FTN_1459 (Short chain dehydrogenase) in Francisella tularensis [A0Q7W2]

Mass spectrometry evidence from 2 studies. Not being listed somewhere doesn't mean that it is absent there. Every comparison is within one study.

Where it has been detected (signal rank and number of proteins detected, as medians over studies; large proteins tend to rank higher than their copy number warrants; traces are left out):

- cultured cells [#640 of 1300 (1 study)]

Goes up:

- lpxD1 null mutant vs wild type, both at 18 °C — membrane-enriched fraction of Francisella tularensis subsp. novicida U112 cultures — 2.3-fold (n=3)
- lpxD1 null mutant vs wild type, both at 25 °C — membrane-enriched fraction of Francisella tularensis subsp. novicida U112 cultures — 1.9-fold (n=3)

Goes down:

- ldcF deletion vs wild type — Francisella novicida U112 (CIP56.12) bacterial cultures grown in MMH medium to late logarithmic phase — 1.5-fold (n=5)